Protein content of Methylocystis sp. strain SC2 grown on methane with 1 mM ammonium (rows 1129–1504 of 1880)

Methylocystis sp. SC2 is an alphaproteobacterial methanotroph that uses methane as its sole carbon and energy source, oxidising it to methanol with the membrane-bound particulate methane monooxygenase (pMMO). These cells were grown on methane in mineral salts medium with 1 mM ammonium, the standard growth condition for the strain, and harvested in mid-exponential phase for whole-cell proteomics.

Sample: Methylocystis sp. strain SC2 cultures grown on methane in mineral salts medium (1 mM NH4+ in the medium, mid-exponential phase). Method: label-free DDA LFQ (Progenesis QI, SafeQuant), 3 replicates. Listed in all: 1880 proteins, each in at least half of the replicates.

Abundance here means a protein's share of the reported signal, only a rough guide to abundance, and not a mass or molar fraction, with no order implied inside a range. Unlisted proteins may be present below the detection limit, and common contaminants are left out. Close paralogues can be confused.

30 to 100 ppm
DEAD/DEAH box helicase domain protein (BN69_0149) [J7QNX3]
Uncharacterized protein (BN69_0177) [J7QL02]
CinA domain protein (BN69_0218) [J7Q3F2]
Uncharacterized protein (BN69_0266) [J7Q714]
Molybdenum cofactor synthesis domain protein (BN69_0313) [J7Q3H1]
Membrane protein involved in aromatic hydrocarbon degradation (BN69_0319) [J7QPD1]
ABC transporter related protein (BN69_0342) [J7QL75]
Glycosyl transferase family 2 (BN69_0375) [J7QEP6]
Uncharacterized protein (BN69_0444) [J7QPR7]
Succinylglutamate desuccinylase/aspartoacylase (BN69_0455) [J7QEW6]
NAD+ synthetase (BN69_0461) [J7Q798]
Putative intradiol ring-cleavage dioxygenase (BN69_0477) [J7QLH3]
Inositol monophosphatase (BN69_0530) [J7QF03]
Phosphatidylethanolamine N-methyltransferase (BN69_0556) [J7Q7D2]
5-formyltetrahydrofolate cyclo-ligase (BN69_0557) [J7QLL9]
Hpt domain protein (BN69_0616) [J7Q7F3]
FAD-dependent pyridine nucleotide-disulfide oxidoreductase (BN69_0618) [J7Q3N3]
Periplasmic glucan biosynthesis protein MdoG (BN69_0701) [J7Q7J1]
Uncharacterized protein (BN69_0706) [J7Q7J4]
Diguanylate cyclase/phosphodiesterase with PAS/PAC-like protein (BN69_0795) [J7QFD1]
Cytochrome C biogenesis protein (BN69_0807) [J7QM57]
Nitrogen regulatory protein P-II (BN69_0914) [J7QQX7]
Binding-protein-dependent transport systems, inner membrane component (BN69_0919) [J7QQZ2]
Cyclase family protein (BN69_1036) [J7Q7X9]
Uncharacterized protein (BN69_1062) [J7QMQ0]
Agmatinase (BN69_1128) [J7Q400]
Uncharacterized protein (BN69_1170) [J7QFX6]
NAD-dependent epimerase/dehydratase (BN69_1218) [J7Q418]
Rhodanese domain protein (BN69_1360) [J7QG87]
Uncharacterized protein (BN69_1377) [J7QNA9]
Arsenical resistance operon trans-acting repressor ArsD (BN69_1398) [J7Q454]
Uncharacterized protein (BN69_1470) [J7QGG1]
Uncharacterized protein (BN69_1712) [J7QP25]
Lysyl-tRNA synthetase-related protein (BN69_1731) [J7Q8P3]
Pseudouridine synthase (BN69_1755) [J7QGV9]
ToxA protein (SAM-dependent methyltransferases) (BN69_1794) [J7QT37]
Methyltransferase type 11 (BN69_1817) [J7QPC2]
Uncharacterized protein (BN69_1901) [J7Q8V3]
Phosphoglycerate mutase (BN69_2031) [J7Q8Z9]
Glycosyl transferase group 1 (BN69_2045) [J7QHB9]
Uncharacterized protein (BN69_2058) [J7Q4J7]
Uncharacterized protein (BN69_2059) [J7QTU0]
Putative response regulator receiver domain protein (BN69_2118) [J7Q4K9]
Peptidase U6 penicillin-insensitive murein endopeptidase (BN69_2132) [J7QQ34]
ABC transporter related protein (BN69_2200) [J7QHI6]
Exodeoxyribonuclease III (BN69_2252) [J7QQD8]
Sel1 domain protein repeat-containing protein (BN69_2291) [J7Q989]
Sugar transferase (BN69_2364) [J7QUH5]
Putative polyketide cyclase/dehydrase (BN69_2454) [J7QUQ9]
Uncharacterized protein (BN69_2484) [J7QUS9]
Uncharacterized protein (BN69_2495) [J7QHV2]
PKHD-type hydroxylase BN69_2593 (BN69_2593) [J7Q4W1]
Uncharacterized protein (BN69_2916) [J7Q9Z6]
Putative lipoprotein (BN69_2921) [J7Q9Z9]
Uncharacterized protein (BN69_2949) [J7QVW7]
Putative acetyltransferase (BN69_3057) [J7QSG8]
Uncharacterized protein (BN69_3173) [J7Q577]
Succinate dehydrogenase, hydrophobic membrane anchor protein (BN69_3218) [J7Q586]
Hydroxylamine oxidase, Hao (BN69_3242) [J7QSX9]
Ubiquinone oxidoreductase 17.2 kD subunit (BN69_3270) [J7QIY8]
Uncharacterized protein (BN69_3353) [J7Q5B3]
Putative peptidoglycan-binding domain 1 protein (BN69_3360) [J7QJ33]
OstA family protein (BN69_3367) [J7QT82]
MscS Mechanosensitive ion channel (BN69_3387) [J7QT99]
SCP-like extracellular protein (BN69_3388) [J7Q5C0]
Protein-tyrosine phosphatase, low molecular weight (BN69_3510) [J7QJC4]
Efflux transporter, RND family, MFP subunit (BN69_3652) [J7QTY4]
Cytidylate kinase (cmk) [J7QNL4]
DNA-directed DNA polymerase (dnaE) [J7QP34]
Probable GTP-binding protein EngB (engB) [J7QI90]
Hydroxyacylglutathione hydrolase (gloB) [J7QRD6]
Oxygen-dependent coproporphyrinogen-III oxidase (hemF) [J7QNS2]
RNA-binding protein Hfq (hfq) [J7Q702]
Phosphoribosyl-ATP pyrophosphatase (hisE) [J7QFE7]
Probable intracellular septation protein A (ispZ) [J7QVG2]
Potassium-transporting ATPase KdpC subunit (kdpC) [J7QR19]
tRNA-2-methylthio-N(6)-dimethylallyladenosine synthase (miaB) [J7QMD7]
tRNA-specific 2-thiouridylase MnmA (mnmA) [J7QF14]
Peptidyl-tRNA hydrolase (pth) [J7QRH9]
Plasmid partitioning protein, RepB (SC2p1_00130) [I4EAC3]
Thymidylate kinase (tmk) [J7QL48]
Anthranilate phosphoribosyltransferase (trpD) [J7QAN3]

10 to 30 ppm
Alanine racemase (alr) [J7Q3U9]
Shikimate dehydrogenase (NADP(+)) (aroE) [J7QRE3]
3-dehydroquinate dehydratase (aroQ) [J7QAC7]
Type IV secretory pathway protein, AvhB9 (avhB9) [I4EB41]
Uncharacterized protein (BN69_0007) [J7QKQ1]
Uncharacterized protein (BN69_0012) [J7QKQ5]
Uncharacterized protein (BN69_0040) [J7QE46]
Glyoxalase/bleomycin resistance protein/dioxygenase (BN69_0042) [J7QKS2]
Alkyl hydroperoxide reductase/ Thiol specific antioxidant/ Mal allergen (BN69_0048) [J7Q3B8]
Protein-L-isoaspartate(D-aspartate) O-methyltransferase (BN69_0070) [J7QE63]
AFG1-family ATPase (BN69_0072) [J7QKU0]
GCN5-related N-acetyltransferase (BN69_0073) [J7Q3C3]
Uncharacterized protein (BN69_0077) [J7QKU4]
Uncharacterized protein (BN69_0135) [J7QEA0]
Uncharacterized protein (BN69_0161) [J7Q6Y0]
Extracellular solute-binding protein family 3 (BN69_0207) [Q6MZ13]
Uncharacterized protein (BN69_0208) [Q6MZ12]
Serine-type D-Ala-D-Ala carboxypeptidase (BN69_0211) [J7Q6Z7]
Multi-sensor signal transduction histidine kinase, NtrY (BN69_0224) [J7QP42]
Short-chain dehydrogenase/reductase SDR (BN69_0241) [J7Q708]
Conserved hypothetical transmembrane protein (BN69_0264) [J7QP80]
Polynucleotide adenylyltransferase region (BN69_0270) [J7QEI3]
DNA polymerase III subunit delta (BN69_0271) [J7Q715]
Uncharacterized protein (BN69_0282) [J7QL54]
Thioredoxin domain-containing protein (BN69_0284) [J7QP98]
Phospholipid/glycerol acyltransferase (BN69_0338) [J7Q3H6]
Uncharacterized protein (BN69_0345) [J7QEN2]
Transcriptional regulator, BadM/Rrf2 family (BN69_0363) [J7Q3I1]
L-aspartate oxidase (BN69_0371) [J7Q754]
YdjC family protein (BN69_0374) [J7QPI2]
Uncharacterized protein (BN69_0379) [J7QPI7]
Uncharacterized protein (BN69_0393) [J7Q3I7]
Peptidase M48 Ste24p (BN69_0408) [J7Q3J0]
Sensors of blue-light using FAD superfamily (BN69_0424) [J7QPQ2]
Uncharacterized protein (BN69_0425) [J7QEV2]
Uncharacterized protein (BN69_0428) [J7Q3J4]
Glutathione S-transferase domain (BN69_0501) [J7Q7B3]
Phosphomethylpyrimidine kinase (BN69_0508) [J7Q3L1]
Uncharacterized protein (BN69_0511) [J7Q7B7]
Uncharacterized protein (BN69_0512) [J7QLJ1]
ABC transporter related protein (BN69_0525) [J7QF00]
Uncharacterized protein (BN69_0534) [J7QPX6]
Amino acid permease-associated region (BN69_0562) [J7QLM2]
Cytochrome-c peroxidase (BN69_0588) [J7Q3M7]
Two component transcriptional regulator, LuxR family (BN69_0589) [J7QQ23]
DGQHR domain protein (BN69_0613) [J7Q3N2]
Uncharacterized protein (BN69_0620) [J7QF45]
Pentapeptide repeat protein (BN69_0627) [J7QLR4]
Secretion protein, HlyD family protein (BN69_0642) [J7QLS5]
Uncharacterized protein (BN69_0649) [J7QQ72]
Lipase/esterase (BN69_0666) [J7Q7H1]
Glycosyl transferase group 1 (BN69_0692) [J7QLW7]
Uncharacterized protein (BN69_0710) [J7QF86]
Uncharacterized protein (BN69_0750) [J7QFA6]
Molybdenum ABC transporter, periplasmic molybdate-binding protein (BN69_0776) [J7Q7N1]
Aminotransferase class I and II (BN69_0781) [J7Q7N4]
N-acetylmuramoyl-L-alanine amidase (BN69_0783) [J7Q3S2]
Enoyl-CoA hydratase/isomerase (BN69_0785) [J7QFC6]
Monooxygenase, FAD-binding (BN69_0805) [J7QFD7]
Patatin (BN69_0862) [J7QMA6]
Tol-pal system-associated acyl-CoA thioesterase (BN69_0872) [J7QMB5]
Ribosomal-protein-alanine acetyltransferase (BN69_0901) [J7Q7S2]
CBS domain containing protein (BN69_0905) [J7QFJ1]
Nitrogen regulatory protein P-II (BN69_0930) [J7QFL3]
Uncharacterized protein (BN69_0940) [J7QFL7]
Ferric uptake regulator, Fur family (BN69_0958) [J7Q3W6]
Dihydrolipoyllysine-residue acetyltransferase (BN69_0996) [J7Q7W5]
Pyruvate dehydrogenase (Acetyl-transferring) E1 component, alpha subunit (BN69_0998) [J7Q3X4]
Uncharacterized protein (BN69_1019) [J7QR71]
Ppx/GppA phosphatase (BN69_1032) [J7QMN0]
Sun protein (BN69_1034) [J7QR83]
Uncharacterized protein (BN69_1035) [J7QFQ7]
ThiJ/PfpI domain protein (BN69_1043) [J7Q3Y3]
H4MPT-linked C1 transfer pathway protein (BN69_1050) [J7QFR4]
Serine O-acetyltransferase (BN69_1058) [J7Q3Y6]
Uncharacterized protein (BN69_1079) [J7QRC0]
Methyltransferase type 11 (BN69_1098) [J7Q3Z4]
Carbohydrate kinase, YjeF related protein (BN69_1136) [J7Q815]
DNA helicase (BN69_1158) [J7Q406]
Methyltransferase type 12 (BN69_1162) [J7QMW5]
Uncharacterized protein (BN69_1212) [J7QMZ8]
CDP-glucose 4,6-dehydratase (BN69_1215) [J7QG05]
C-methyltransferase (BN69_1216) [J7Q845]
Porin (BN69_1226) [J7Q848]
Uncharacterized protein (BN69_1238) [J7Q422]
Cytochrome c class I (BN69_1244) [J7QRQ1]
3-methyl-2-oxobutanoate hydroxymethyltransferase (BN69_1299) [J7QRU6]
Enoyl-CoA hydratase/isomerase (BN69_1312) [J7QN66]
TonB family protein (BN69_1340) [J7QG76]
Thiol-disulfide isomerase and thioredoxins (BN69_1344) [J7QRY8]
Uncharacterized protein (BN69_1359) [J7QS02]
Sulfur oxidation protein SoxZ (BN69_1365) [J7QG90]
Phosphoserine transaminase (BN69_1378) [J7Q450]
Uncharacterized protein (BN69_1389) [J7QS33]
Monooxygenase FAD-binding (BN69_1392) [J7QNB9]
Histidine kinase (BN69_1421) [J7Q8D3]
Glycosyl transferase family 28 (BN69_1430) [J7QGE2]
SEC-C motif domain protein (BN69_1447) [J7QNG8]
Transcriptional regulator, LysR family (BN69_1453) [J7Q465]
Uncharacterized protein (BN69_1552) [J7QNN8]
Putative nickel-responsive regulator (BN69_1553) [J7Q485]
Uncharacterized protein (BN69_1566) [J7Q8I3]
Glutathione peroxidase (BN69_1574) [J7QSL3]
Non-canonical purine NTP pyrophosphatase (BN69_1576) [J7Q8I6]
Toxin-antitoxin system, antitoxin component, HicB family (BN69_1609) [J7QSP1]
Probable NAD-dependent DNA ligase (BN69_1611) [J7Q8J9]
Prophage MuMc02-like, peptidase, family S24 (BN69_1612) [J7QNT8]
Uncharacterized protein (BN69_1646) [J7Q8L2]
Alanine dehydrogenase (BN69_1674) [J7QST9]
Uncharacterized protein (BN69_1676) [J7Q8M2]
Squalene-associated FAD-dependent desaturase (BN69_1679) [J7QSU3]
Molybdopterin binding domain containing protein (BN69_1700) [J7QGS9]
Hopanoid-associated phosphorylase HpnG (BN69_1708) [J7Q4B6]
Uncharacterized protein (BN69_1710) [J7QGT4]
HI0933 family protein (BN69_1722) [J7QP35]
Pseudouridine synthase (BN69_1723) [J7Q4B9]
Uncharacterized protein (BN69_1726) [J7Q8P1]
Uncharacterized protein (BN69_1752) [J7QP64]
Ribosomal protein L22 (BN69_1753) [J7Q4C5]
Uncharacterized protein (BN69_1756) [J7Q8Q2]
Putative Na+/solute symporter protein (BN69_1758) [J7Q4C6]
Transcriptional regulator with PAS/PAC sensors, AraC family (BN69_1762) [J7QP72]
Uncharacterized protein (BN69_1784) [J7QT30]
Activator of Hsp90 ATPase 1 family protein (BN69_1804) [J7QT45]
Uncharacterized protein (BN69_1858) [J7Q4F0]
Uncharacterized protein (BN69_1916) [J7Q8W3]
Cupin 2 conserved barrel domain protein (BN69_1922) [J7QPM7]
Uncharacterized protein (BN69_1928) [J7Q4H1]
Signal transduction histidine kinase (BN69_1930) [J7QH63]
Permease of the major facilitator superfamily MFS_1 (BN69_1951) [J7Q8X5]
Uncharacterized protein (BN69_1996) [J7Q8Y8]
SH3 type 3 domain protein (BN69_2001) [J7Q8Z0]
Glycosyl transferase group 1 (BN69_2012) [J7QPT8]
ABC transporter related protein (BN69_2021) [J7Q8Z6]
Sodium/hydrogen exchanger (BN69_2044) [J7QTS7]
Methionine biosynthesis protein MetW (BN69_2054) [J7QTT5]
Transcriptional regulator, Crp/Fnr family (BN69_2055) [J7QHC4]
Alpha/beta hydrolase fold-3 domain protein (BN69_2069) [J7QTU7]
Cupin 2 conserved barrel domain protein (BN69_2072) [J7QPY0]
FAD dependent oxidoreductase (BN69_2074) [J7QTV2]
Transketolase domain protein (BN69_2087) [J7QPZ3]
dTDP-4-dehydrorhamnose reductase (BN69_2091) [J7Q918]
DNA polymerase III, epsilon subunit (BN69_2160) [J7QHH3]
RNA polymerase sigma-54 factor (BN69_2202) [J7QQ89]
Uncharacterized protein (BN69_2212) [J7QQ97]
Uncharacterized protein (BN69_2216) [J7Q956]
5-aminolevulinate synthase (BN69_2223) [J7Q4N1]
Transporter, AcrB/AcrD/AcrF family protein (BN69_2238) [J7Q4N5]
Cytochrome bd ubiquinol oxidase subunit I (BN69_2246) [J7Q968]
PAS/PAC sensor hybrid histidine kinase (BN69_2269) [J7QU97]
Uracil-DNA glycosylase superfamily (BN69_2271) [J7Q978]
Cytochrome c class I (BN69_2323) [J7Q4Q7]
Uncharacterized protein (BN69_2329) [J7QUE4]
Protein-tyrosine-phosphatase (BN69_2368) [J7Q4R6]
Putative methyltransferase (BN69_2381) [J7Q9D3]
Uncharacterized protein (BN69_2391) [J7Q9D8]
Uncharacterized protein (BN69_2392) [J7QQT3]
Uncharacterized protein (BN69_2396) [J7Q9E0]
PAS/PAC sensor signal transduction histidine kinase (BN69_2404) [J7QUL0]
ABC transporter related protein (BN69_2447) [J7QQY6]
Putative adenylate cyclase (BN69_2478) [J7Q4T8]
Di-heme cytochrome c peroxidase (BN69_2513) [J7Q4U5]
Uncharacterized protein (BN69_2517) [J7QR44]
Uncharacterized protein (BN69_2529) [J7QUV8]
Ribulose-phosphate 3-epimerase (BN69_2559) [J7QUY1]
Uncharacterized protein (BN69_2564) [J7QUY6]
Uncharacterized protein (BN69_2569) [J7QUZ0]
Uncharacterized protein (BN69_2578) [J7Q4V8]
PKHD-type hydroxylase BN69_2592 (BN69_2592) [J7QRA3]
TonB system transport protein ExbD (BN69_2595) [J7QHZ0]
TonB family protein (BN69_2596) [J7Q9L6]
Enterobactin synthetase component B (Isochorismatase) (BN69_2720) [J7QI52]
Glyoxalase family protein (BN69_2730) [J7QI57]
Choline/ethanolamine kinase (BN69_2737) [J7QRM1]
Sarcosine dehydrogenase (BN69_2738) [J7Q4Z0]
Uncharacterized protein (BN69_2752) [J7QRN3]
Peptidase U35 phage prohead HK97 (BN69_2765) [J7QI73]
Uncharacterized protein (BN69_2811) [J7Q9U6]
Dihydropteroate synthase (BN69_2824) [J7QVL0]
Short-chain dehydrogenase/reductase SDR (BN69_2830) [J7QIA2]
Uncharacterized protein (BN69_2839) [J7QVM2]
Acriflavin resistance protein (BN69_2847) [J7QRW9]
Integral membrane protein (BN69_2854) [J7QVN2]
Uncharacterized protein (BN69_2856) [J7Q9W5]
S-adenosyl-L-methionine-dependent methyltransferase (BN69_2862) [J7QRY5]
Phosphoribosyltransferase (BN69_2891) [J7Q9Y0]
Uncharacterized protein (BN69_2900) [J7QIC8]
ABC transporter substrate-binding protein (BN69_2913) [J7Q525]
Uncharacterized protein (BN69_2919) [J7QVU8]
Cation diffusion facilitator family transporter (BN69_2932) [J7QS73]
Uncharacterized protein (BN69_2934) [J7QVV8]
Alanine racemase domain protein (BN69_2943) [J7Q531]
Uncharacterized protein (BN69_2954) [J7QVW8]
Conserved hypothetical lipoprotein signal peptide (BN69_2961) [J7QA14]
Uncharacterized protein (BN69_2964) [J7QVX4]
FoF1 ATP synthase, subunit I (BN69_3041) [J7QA40]
ABC transporter related protein (BN69_3075) [J7QIN5]
Uncharacterized protein (BN69_3086) [J7QA56]
Integral membrane sensor signal transduction histidine kinase (BN69_3105) [J7QIQ0]
Outer membrane efflux protein (BN69_3110) [J7QIQ3]
Precorrin-4 C11-methyltransferase (BN69_3115) [J7QIQ5]
Precorrin-3B synthase (BN69_3121) [J7QA69]
Cobaltochelatase, CobN subunit (BN69_3122) [J7QSM3]
Uncharacterized protein (BN69_3195) [J7QIU7]
Uncharacterized protein (BN69_3209) [J7QWA4]
Uncharacterized protein (BN69_3235) [J7QIW9]
Uncharacterized protein (BN69_3300) [J7QJ03]
Short-chain dehydrogenase/reductase SDR (BN69_3309) [J7QWH7]
Putative glycoside hydrolase (BN69_3338) [J7Q5B0]
Universal stress protein (BN69_3339) [J7QWK0]
Multicopper oxidase type 3 (BN69_3351) [J7QAG4]
TonB family protein (BN69_3352) [J7QT70]
Putative peptidoglycan-binding domain 1 protein (BN69_3392) [J7QTA5]
Uncharacterized protein (BN69_3462) [J7QTH1]
Regulatory protein MarR (BN69_3499) [J7QWX5]
Polyphosphate kinase 2 (BN69_3503) [J7Q5E3]
Putative glutathione S-transferase (BN69_3516) [J7QAP0]
Putative membrane protein (BN69_3549) [J7QX09]
Putative integral membrane protein (BN69_3564) [J7QX19]
GCN5-related N-acetyltransferase (BN69_3567) [J7QTR2]
Histidinol-phosphate phosphatase (BN69_3574) [J7QX27]
Uncharacterized protein (BN69_3576) [J7QAR1]
Glutathione S-transferase domain (BN69_3608) [J7Q5G5]
20S proteasome, A and B subunits (BN69_3619) [J7QX53]
Uncharacterized protein (BN69_3633) [J7Q5H2]
Uncharacterized protein (BN69_3660) [J7QJM3]
Phosphopantothenoylcysteine decarboxylase/phosphopantothenate/cysteine ligase (BN69_3662) [J7QTZ4]
Nickel and cobalt resistance protein CnrA (cnrA) [J7Q4K8]
Pantothenate kinase (coaA) [J7QQN4]
Phosphopantetheine adenylyltransferase (coaD) [J7QX40]
Heme A synthase (ctaA) [J7QTI7]
D-alanyl-D-alanine dipeptidase (ddpX) [J7QX45]
der [J7Q7A8]
Dimodular nonribosomal peptide synthase (dhbF) [J7Q9R3]
DNA primase (dnaG) [J7Q8H9]
Fructose-bisphosphate aldolase, class I (fbaB) [I4EAM4]
Sulfurtransferase FdhD (fdhD) [J7QSB4]
Methionyl-tRNA formyltransferase (fmt) [J7Q4Q2]
Putative 2-amino-4-hydroxy-hydroxymethyldihydopteridine pyrophosphokinase (folK) [J7QIA0]
Bifunctional uridylyltransferase/uridylyl-removing enzyme (glnD) [J7QIP7]
Glycerol-3-phosphate dehydrogenase (gpsA) [J7QEK6]
hflX [J7QL26]
Phosphoribosyl-AMP cyclohydrolase (hisI) [J7Q3U7]
Heat-inducible transcription repressor HrcA (hrcA) [J7QF74]
Integration host factor subunit beta (ihfB) [J7QG28]
4-diphosphocytidyl-2-C-methyl-D-erythritol kinase (ispE) [J7QEQ1]
Potassium-transporting ATPase ATP-binding subunit (kdpB) [J7Q4U0]
DNA ligase (ligA) [J7Q3S6]
L-lactate dehydrogenase [cytochrome] (lldD) [J7Q5C9]
UDP-3-O-acylglucosamine N-acyltransferase (lpxD) [J7Q571]
Homoserine O-acetyltransferase (metX) [J7Q4J6]
Molybdopterin synthase sulfur carrier subunit (moaD) [J7Q720]
Phospho-N-acetylmuramoyl-pentapeptide-transferase (mraY) [J7QF70]
Nitrous oxide reductase expression regulator, NosR (nosR) [I4EBE4]
Transcriptional repressor NrdR (nrdR) [J7QLH0]
NADH-ubiquinone/plastoquinone oxidoreductase subunit J (NADH dehydrogenase I subunit J) (nuoJ) [J7Q8P6]
Particulate methane monooxigenase subunit B, PmoB2 protein (pmoB2) [Q6MZ16]
Glutamate 5-kinase (proB) [J7QLE5]
Phosphoribosylglycinamide formyltransferase (purN) [J7QTM0]
Aspartate carbamoyltransferase (pyrB) [J7Q3I2]
Recombination protein RecR (recR) [J7QF88]
Glucose-1-phosphate cytidylyltransferase (rfbF) [J7QRM6]
Ribosomal protein S12 methylthiotransferase RimO (rimO) [J7QWP4]
Ribosomal RNA large subunit methyltransferase E (rlmE) [J7QSV6]
50S ribosomal protein L21 (rplU) [J7QMH3]
50S ribosomal protein L32 (rpmF) [J7QGX3]
RNA pyrophosphohydrolase (rppH) [J7Q3Y1]
Ribosomal silencing factor RsfS (rsfS) [J7QF24]
Ribosomal RNA small subunit methyltransferase H (rsmH) [J7QF72]
Ribosomal RNA small subunit methyltransferase I (rsmI) [J7QIX3]
Holliday junction ATP-dependent DNA helicase RuvB (ruvB) [J7QQS7]
Uncharacterized protein (SC2p1_00390) [I4EAE9]
Uncharacterized protein (SC2p1_00400) [I4EAF0]
Copper-translocating P-type ATPase (SC2p1_00500) [I4EAG0]
Biopolymer transport protein ExbD/TolR (SC2p1_00740) [I4EAI4]
Uncharacterized protein (SC2p1_01060) [I4EAL6]
Putative cation efflux system protein, probable Copper binding periplasmic protein, CusF (SC2p1_01230) [I4EAN3]
Putative periplasmic copper-binding protein (CusF-like domain) (SC2p1_01300) [I4EAP0]
ABC transporter domain-containing protein (SC2p1_01420) [I4EAQ2]
Uncharacterized protein (SC2p1_01430) [I4EAQ3]
Putative transcriptional regulator (SC2p1_02140) [I4EAX3]
Uncharacterized protein (SC2p2_00250) [I4EB25]
Plasmid partitioning protein, RepB (SC2p2_00750) [I4EB75]
RNA polymerase, sigma-24 subunit, ECF subfamily (SC2p2_01170) [I4EBB7]
Secretion protein HlyD family protein (SC2p2_01220) [I4EBC2]
Sec-independent protein translocase protein, TatB subunit (tatB) [J7Q6U7]
Queuine tRNA-ribosyltransferase (tgt) [J7QJI5]
Thiazole synthase (thiG) [J7Q980]
Homoserine kinase (thrB) [J7Q7F8]
tRNA (guanine-N(7)-)-methyltransferase (trmB) [J7QQW3]
tRNA (guanine-N(1)-)-methyltransferase (trmD) [J7Q4K5]
Undecaprenyl-diphosphatase (uppP) [J7QPP5]
UvrABC system protein B (uvrB) [J7Q3V0]
Type IV secretory pathway protein, VirD4 (virD4) [I4EB38]